## Schizosaccharomyces pombe Large ribosomal subunit protein eL15A (rpl15)

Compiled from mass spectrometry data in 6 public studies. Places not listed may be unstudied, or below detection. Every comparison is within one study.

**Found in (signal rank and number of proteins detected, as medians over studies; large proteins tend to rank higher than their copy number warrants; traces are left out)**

cultured cells [no. 120 of 1200 (3 studies, 96 to 730)]

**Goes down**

Schizosaccharomyces pombe whole-cell lysates; phosphate-free medium for 8 h vs before starvation: 2.4x
Schizosaccharomyces pombe whole-cell lysates; phosphate-free medium for 12 h vs before starvation: 3.3x
Schizosaccharomyces pombe whole-cell lysates; phosphate-free medium for 24 h vs before starvation: 4.3x
culture medium of Schizosaccharomyces pombe cells grown in defined synthetic medium for 12 h; phosphate starvation for 12 h vs phosphate-replete medium: 1.9x (n=3)

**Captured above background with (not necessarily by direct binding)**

anti-GFP pull-downs from fission yeast cells; Hap2-GFP pull-down vs untagged control: 5.2x (n=3)